Title: Equus caballus PSMD1, 26S proteasome non-ATPase regulatory subunit 1 [A0A3Q2GTY7]

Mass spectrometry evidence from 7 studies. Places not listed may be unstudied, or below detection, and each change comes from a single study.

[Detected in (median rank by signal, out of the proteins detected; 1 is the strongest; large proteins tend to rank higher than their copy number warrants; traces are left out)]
myofibroblasts [#180 of 3200 (1 study)]
right ventricle [#700 of 4600 (1 study)]
right atrium [#850 of 3900 (2 studies, 600 to 1100)]
deep digital flexor tendon [#930 of 3900 (1 study)]
common digital extensor tendon [#960 of 3800 (1 study)]
left atrium [#870 of 3100 (3 studies, 800 to 1100)]
left ventricle [#950 of 3600 (2 studies, 710 to 1200)]
superficial digital flexor tendon [#1100 of 4600 (1 study)]
articular cartilage [#1400 of 3000 (1 study)]
endometrium [#1200 of 2000 (1 study)]